AQR, RNA helicase aquarius, Homo sapiens [O60306] (entries 1 to 237 of 712)

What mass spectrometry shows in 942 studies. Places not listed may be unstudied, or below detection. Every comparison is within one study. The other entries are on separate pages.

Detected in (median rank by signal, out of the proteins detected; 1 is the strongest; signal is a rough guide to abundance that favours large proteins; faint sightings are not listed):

• cervical squamous cell carcinoma cells: rank 220 of 6300 (1 study)
• TEX cells: rank 230 of 6800 (1 study)
• D283 Med cells: rank 390 of 9600 (1 study)
• HEK293T cells (Homo sapiens with Severe acute respiratory syndrome coronavirus 2): rank 380 of 5200 (1 study)
• Flp-In 293 cells: rank 540 of 7700 (1 study)
• MDA-MB-231-LM2 cells: rank 470 of 5600 (1 study)
• OCI-Ly1 cells: rank 570 of 7900 (1 study)
• JJN-3 cells: rank 600 of 8400 (1 study)
• GSC456 glioblastoma stem cells: rank 650 of 7000 (1 study)
• NCI-H1568 cells: rank 690 of 7200 (1 study)
• osteosarcoma cells: rank 690 of 7100 (1 study)
• KYSE-270 cells: rank 770 of 8300 (1 study)
• giant cell tumor of bone cells: rank 720 of 7000 (1 study)
• ovarian clear cell carcinoma cells: rank 680 of 6100 (1 study)
• NALM-6 cells: rank 800 of 8100 (1 study)
• N/TERT-1 keratinocytes: rank 800 of 6900 (1 study)
• Flp-In T-REx 293 cells: rank 880 of 8300 (1 study)
• LM2 cells: rank 840 of 7400 (1 study)
• SCaBER cells: rank 720 of 5400 (1 study)
• 1411H cells: rank 450 of 2100 (1 study)
• cancer cell lines: rank 820 of 6900 (2 studies, 640 to 1000)
• BT-20 cells: rank 900 of 8100 (1 study)
• KBM-7 cells: rank 910 of 7500 (1 study)
• NCI-H929 cells: rank 970 of 8500 (1 study)
• MEL202 R625G-DEG cells: rank 940 of 7900 (1 study)
• fibroblasts (Homo sapiens with Human betaherpesvirus 5): rank 880 of 6900 (1 study)
• HBLAK cells: rank 540 of 2400 (1 study)
• head and neck squamous cell carcinoma tumor: rank 1000 of 9200 (1 study)
• VM-Cub-1 cells: rank 540 of 2400 (1 study)
• stem cell-derived cerebral organoids: rank 840 of 5600 (1 study)
• peripheral blood AML blasts: rank 840 of 5500 (1 study)
• hESC-derived organoids: rank 970 of 7200 (1 study)
• K029A cells: rank 940 of 6600 (1 study)
• proximal tubular epithelial cells: rank 920 of 6400 (1 study)
• cardiac organoids: rank 830 of 5000 (2 studies, 580 to 1100)
• SNU-C5 cells (Homo sapiens with Escherichia coli): rank 1100 of 9100 (1 study)
• SU.86.86 cells: rank 1100 of 7900 (1 study)
• Hep3B2.1-7 cells: rank 990 of 6600 (1 study)
• OV231 cells: rank 1000 of 7200 (1 study)
• TIG-3 cells: rank 1000 of 6700 (1 study)
• 1321N1 cells: rank 1300 of 11000 (1 study)
• A549 cells (Homo sapiens with Human adenovirus C serotype 5): rank 960 of 5600 (1 study)
• HL-60 cells: rank 960 of 5500 (4 studies, 380 to 2200)
• SNU-C5 cells: rank 1200 of 8000 (1 study)
• SK-N-BE(2) cells (Homo sapiens with Human alphaherpesvirus 3): rank 970 of 5600 (1 study)
• UM-UC-3 cells: rank 840 of 4100 (2 studies, 740 to 940)
• acute myeloid leukemia cells: rank 860 of 4300 (1 study)
• A-498 cells: rank 1100 of 7400 (1 study)
• cultured breast cell line: rank 1100 of 6900 (1 study)
• bone marrow mesenchymal stem cells: rank 1200 of 7100 (1 study)
• JeKo-1 cells: rank 1000 of 5500 (1 study)
• LS180 cells: rank 1400 of 11000 (1 study)
• BT-549 cells: rank 1200 of 7000 (3 studies, 1100 to 1600)
• SW1710 cells: rank 700 of 2500 (1 study)
• skin tumor: rank 1100 of 6500 (1 study)
• iPSC-derived neuronal cells: rank 1200 of 7600 (1 study)
• RT-112 cells: rank 710 of 2600 (1 study)
• GP2d cells: rank 1100 of 6200 (1 study)
• 1BR3-hTERT cells: rank 1200 of 7400 (1 study)
• T-ALL cells: rank 980 of 4800 (2 studies, 890 to 1100)
• COR-L24 cells: rank 1300 of 8500 (1 study)
• PEO1 cells: rank 1100 of 6300 (1 study)
• CHP-212 cells: rank 640 of 1900 (1 study)
• HPAC cells: rank 1200 of 6100 (1 study)
• WaGa cells (Homo sapiens with Merkel cell polyomavirus): rank 960 of 4200 (1 study)
• DAOY cells: rank 1100 of 5900 (2 studies, 920 to 1400)
• HAP1 cells: rank 1300 of 7000 (12 studies, middle half 580 to 1800)
• cultured cancer cells: rank 1400 of 8300 (1 study)
• fibroblasts (Homo sapiens with human cytomegalovirus): rank 1200 of 6600 (1 study)
• 293T cells (Homo sapiens with Severe acute respiratory syndrome coronavirus 2): rank 1300 of 7600 (1 study)
• A549 cells (Homo sapiens with Simian adenovirus Y25 with Severe acute respiratory syndrome coronavirus 2): rank 1200 of 6400 (1 study)
• MOLT-4 cells: rank 1100 of 5600 (2 studies, 900 to 1400)
• HLE-B3 cells: rank 1000 of 4600 (1 study)
• colon cancer cells: rank 1200 of 6100 (1 study)
• A673 cells: rank 1200 of 5900 (2 studies, 1000 to 1300)
• Hs 578T cells: rank 1200 of 5600 (2 studies, 590 to 1700)
• LS1034 cells: rank 1400 of 7900 (1 study)
• MIA PaCa-2 cells: rank 1200 of 6100 (9 studies, middle half 850 to 1500)
• Huh7 cells (Homo sapiens with MERS coronavirus): rank 1300 of 6900 (1 study)
• iPSC-derived neural cells: rank 1400 of 8300 (1 study)
• embryonic stem cells: rank 1300 of 7100 (6 studies, 650 to 3800)
• Huh7 cells (Homo sapiens with SARS coronavirus): rank 1200 of 6500 (1 study)
• U1 cells (Homo sapiens with Human immunodeficiency virus 1): rank 1300 of 6400 (1 study)
• HEK293 Flp-In cells: rank 1400 of 8400 (1 study)
• A549 cells (Homo sapiens with Influenza B virus): rank 1100 of 5300 (1 study)
• BxPC-3 cells: rank 910 of 3400 (2 studies)
• PNT1A cells: rank 1100 of 5300 (1 study)
• OV81.2 cells: rank 1300 of 7200 (1 study)
• iPSC-derived cardiac cells: rank 1300 of 6800 (1 study)
• CD34+ hematopoietic stem/progenitor cells: rank 1300 of 7000 (1 study)
• Huh7 cells (Homo sapiens with Severe acute respiratory syndrome coronavirus 2): rank 1400 of 7600 (1 study)
• Panc 10.05 cells: rank 1200 of 5500 (1 study)
• ventricular zone: rank 820 of 2600 (1 study)
• SUM159PT cells: rank 1200 of 5600 (5 studies, 490 to 2800)
• mammary xenograft tumor (Homo sapiens with Mus musculus): rank 1500 of 8100 (1 study)
• PeTa cells: rank 990 of 3700 (1 study)
• SF188 cells: rank 880 of 2800 (1 study)
• low-grade serous ovarian cancer cells: rank 980 of 3400 (1 study)
• H4 cells: rank 1200 of 5100 (1 study)
• OECM-1 cells: rank 1400 of 6700 (1 study)
• GAMG cells: rank 1400 of 7000 (2 studies, 1300 to 1500)
• Ewing sarcoma cells: rank 1400 of 7300 (1 study)
• ML-2 cells: rank 1300 of 5800 (1 study)
• fibroblasts (Homo sapiens with Murine respirovirus): rank 1500 of 7300 (1 study)
• peripheral blood leukemia cells: rank 1300 of 5600 (3 studies, 920 to 1300)
• OVCAR-3 cells: rank 1600 of 8700 (2 studies, 1100 to 2100)
• pancreatic stroma: rank 1300 of 5300 (1 study)
• SET-2 cells: rank 1300 of 5900 (1 study)
• SNU-423 cells: rank 1400 of 6600 (1 study)
• MM6 cells: rank 1300 of 5900 (1 study)
• UT-7 cells: rank 1300 of 5900 (1 study)
• HFFF2 cells (Homo sapiens with Human betaherpesvirus 5): rank 1400 of 6800 (1 study)
• CD4+ T cells: rank 1500 of 7700 (2 studies, 760 to 2300)
• iPSC-derived midbrain progenitor cells: rank 1400 of 6700 (1 study)
• OVCAR-8 cells: rank 1400 of 6300 (2 studies, 1200 to 1500)
• B cells: rank 1200 of 4900 (2 studies, 910 to 1500)
• MKL-1 cells (Homo sapiens with Merkel cell polyomavirus): rank 1100 of 3900 (1 study)
• A431 cells: rank 1600 of 7900 (3 studies, 740 to 2800)
• Merkel cell carcinoma xenograft tumor (Homo sapiens with Mus musculus): rank 1800 of 11000 (1 study)
• NB1 cells: rank 1600 of 8300 (2 studies, 1200 to 2100)
• MFM223 and MDA-MB-231 cells: rank 1500 of 6900 (1 study)
• RC-K8 cells: rank 1600 of 7800 (1 study)
• T24 cells: rank 1400 of 5700 (3 studies, 1000 to 2400)
• peripheral blood mononuclear cells: rank 1400 of 5900 (5 studies, 750 to 3800)
• RH36 cells: rank 1200 of 4300 (1 study)
• KG-1 cells: rank 1400 of 6000 (1 study)
• pancreatic cancer cells: rank 1400 of 6300 (3 studies, 1400 to 1500)
• EOL-1 cells: rank 1400 of 5900 (1 study)
• PLB-985 cells: rank 1400 of 5900 (1 study)
• cortical plate: rank 920 of 2600 (1 study)
• SKM-1 cells: rank 1400 of 6000 (1 study)
• soleus muscle: rank 1400 of 5800 (1 study)
• Ewing sarcoma xenograft tumors (Homo sapiens with Mus musculus): rank 1400 of 5600 (1 study)
• MDA-MB-468 cells: rank 1400 of 6200 (4 studies, 500 to 1900)
• ME-1 cells: rank 1400 of 5800 (1 study)
• SH-SY5Y cells: rank 1600 of 7500 (13 studies, middle half 940 to 1900)
• Jurkat cells: rank 1500 of 6400 (14 studies, middle half 1200 to 1800)
• TT cells: rank 1700 of 8100 (1 study)
• T47D cells: rank 1400 of 5600 (5 studies, 350 to 2100)
• U937 cells: rank 1400 of 5800 (5 studies, 1100 to 1500)
• CHME3 cells: rank 1200 of 3800 (1 study)
• fibroblasts: rank 1600 of 7000 (4 studies, 1300 to 2700)
• EA.hy926 cells: rank 1700 of 7900 (2 studies, 1200 to 2200)
• lentoid bodies: rank 1800 of 8700 (1 study)
• SIG-M5 cells: rank 1400 of 5800 (1 study)
• tumor pericytes: rank 1400 of 5600 (1 study)
• VCaP cells: rank 1500 of 6300 (2 studies, 1000 to 2000)
• OCI-AML5 cells: rank 1500 of 5900 (1 study)
• SK-MEL-147 cells: rank 1700 of 8000 (1 study)
• LM3 cells: rank 1400 of 5300 (1 study)
• Mono-Mac-6 cells: rank 1500 of 6000 (1 study)
• LNCaP AI cells: rank 1600 of 6700 (1 study)
• THP-1 macrophages (Homo sapiens with Vaccinia virus): rank 1600 of 7200 (1 study)
• MelJuSo cells: rank 1400 of 5000 (2 studies, 1300 to 1500)
• CD4+CCR6+ T cells: rank 1400 of 5000 (1 study)
• RKO cells: rank 1500 of 5600 (8 studies, middle half 1200 to 1600)
• A2780 cells: rank 1700 of 7300 (3 studies, 1600 to 2500)
• lymphoma cell lines: rank 1900 of 9100 (1 study)
• HEL92.1.7 cells: rank 1500 of 5800 (1 study)
• SCC13 cells: rank 1300 of 4400 (1 study)
• KM12L4a cells: rank 1500 of 5600 (1 study)
• A549-hACE2 cells (Homo sapiens with Severe acute respiratory syndrome coronavirus 2): rank 1600 of 6700 (1 study)
• Burkitt lymphoma tumor: rank 1400 of 4900 (1 study)
• MAST109 cells: rank 1900 of 8700 (1 study)
• PL-21 cells: rank 1500 of 5700 (1 study)
• induced pluripotent stem cells: rank 1700 of 7500 (16 studies, middle half 1200 to 2100)
• NB4 cells: rank 1400 of 4900 (2 studies, 1200 to 1600)
• SD-1 cells: rank 1500 of 5700 (1 study)
• KG-1a cells: rank 1600 of 6000 (1 study)
• CD34+ bone marrow cells: rank 1300 of 4100 (1 study)
• A549-hACE2 cells: rank 1700 of 6700 (1 study)
• SK-MEL-28 cells: rank 2100 of 11000 (1 study)
• 22Rv1 cells: rank 1500 of 5600 (6 studies, 1100 to 2600)
• Ramos cells: rank 1500 of 5500 (4 studies, 1100 to 1800)
• iPS cells: rank 1300 of 3800 (4 studies, 1100 to 2100)
• prostate cancer cells: rank 1900 of 8400 (2 studies, 1700 to 2100)
• ARPE-19 cells: rank 1700 of 6600 (2 studies, 1500 to 1900)
• C-28/I2 cells: rank 1300 of 3800 (1 study)
• 451Lu cells: rank 1300 of 4000 (1 study)
• HSMM-C3 cells: rank 1300 of 4100 (1 study)
• SW480 and SW620 cells: rank 1300 of 3700 (1 study)
• osteoblasts: rank 1700 of 7100 (1 study)
• Mast97 cells: rank 1900 of 8700 (1 study)
• 293T cells: rank 1500 of 5400 (2 studies, 1300 to 1700)
• induced neurons: rank 1800 of 7600 (3 studies, 1300 to 2300)
• MO3.13 cells: rank 1000 of 2400 (2 studies, 850 to 1200)
• Huh1 cells: rank 1600 of 5900 (2 studies, 630 to 2600)
• ERα-CALUX cells: rank 1400 of 4700 (1 study)
• LX-2 cells: rank 1800 of 7300 (2 studies, 1700 to 1900)
• CD8+ CAR-T cells: rank 1700 of 6400 (1 study)
• PSN1 cells: rank 2000 of 8900 (1 study)
• KCNR cells: rank 2000 of 8700 (1 study)
• NCI-H23 cells: rank 1600 of 5400 (2 studies, 1500 to 1600)
• lung: rank 2000 of 8800 (3 studies, 1800 to 4200)
• A549 cells (Homo sapiens with Influenza A virus): rank 1800 of 7100 (4 studies, 1100 to 3400)
• BLM cells: rank 1900 of 7700 (1 study)
• renal proximal tubular epithelial cells (Homo sapiens with BK polyomavirus): rank 1800 of 7500 (1 study)
• medulloblastoma: rank 1900 of 7700 (2 studies, 1400 to 2300)
• HaCaT cells (Homo sapiens with Human alphaherpesvirus 1): rank 1600 of 5800 (1 study)
• LP-1 cells: rank 1900 of 8100 (1 study)
• SK-BR-3 cells: rank 1400 of 4400 (2 studies, 660 to 2200)
• OPM-2 cells: rank 1900 of 8100 (1 study)
• pluripotent stem cell-derived neurons: rank 1400 of 4100 (1 study)
• exocrine pancreas parenchyma: rank 1700 of 5900 (1 study)
• T-REx-293 cells: rank 1800 of 7100 (2 studies, 1400 to 2300)
• RD cells: rank 1900 of 7700 (2 studies, 1700 to 2200)
• embryoid bodies: rank 1900 of 7200 (1 study)
• colon organoids: rank 1600 of 5400 (2 studies, 1300 to 1900)
• memory T cells: rank 1600 of 5500 (1 study)
• SK-MEL-2 cells: rank 1800 of 6600 (1 study)
• neuroblastoma cells: rank 1200 of 2700 (2 studies, 1000 to 1300)
• BE(2)-C cells: rank 1600 of 5400 (2 studies, 1300 to 1900)
• HaCaT cells: rank 1900 of 7100 (4 studies, 1400 to 2700)
• MCF-7 cells: rank 1800 of 6400 (21 studies, middle half 1100 to 2300)
• urothelial cells (Homo sapiens with BK polyomavirus): rank 1900 of 7500 (1 study)
• naive T cells: rank 1600 of 5400 (1 study)
• HEK293 cells: rank 1800 of 6200 (42 studies, middle half 1300 to 2500)
• iPSC-derived microglia: rank 1800 of 6700 (2 studies, 1800 to 1900)
• breast cell lines: rank 1100 of 2300 (1 study)
• thymus: rank 1200 of 3100 (1 study)
• renal proximal tubular epithelial cells: rank 2000 of 7500 (1 study)
• OE33 cells: rank 1500 of 4600 (2 studies, 1200 to 1900)
• SW480 cells: rank 1900 of 6900 (7 studies, 1400 to 2700)
• THP-1 cells: rank 1600 of 4800 (17 studies, middle half 1200 to 2000)
• epidermis: rank 1100 of 2400 (2 studies, 750 to 1500)
• urothelial tumoroids: rank 1400 of 3800 (1 study)
• AML blasts: rank 1800 of 5800 (2 studies, 1300 to 2200)
• LPS141 cells: rank 1900 of 6600 (1 study)
• LN-229 cells: rank 1200 of 2900 (1 study)
• Calu-3 cells (Homo sapiens with Severe acute respiratory syndrome coronavirus 2): rank 2000 of 7400 (4 studies, 1500 to 2800)
• Huh7 cells: rank 2000 of 7400 (9 studies, middle half 1400 to 2700)
• MCF7 and T47D cells: rank 2000 of 7400 (1 study)
• peripheral blood leukocytes: rank 1500 of 4100 (1 study)
• AsPC-1 cells: rank 1700 of 5300 (2 studies, 1200 to 2200)
• THP-1 cells (Homo sapiens with Semliki Forest virus): rank 1700 of 4900 (1 study)
• K562 cells: rank 1900 of 6100 (21 studies, middle half 1100 to 2300)
• ACH-3P cells: rank 1200 of 2600 (1 study)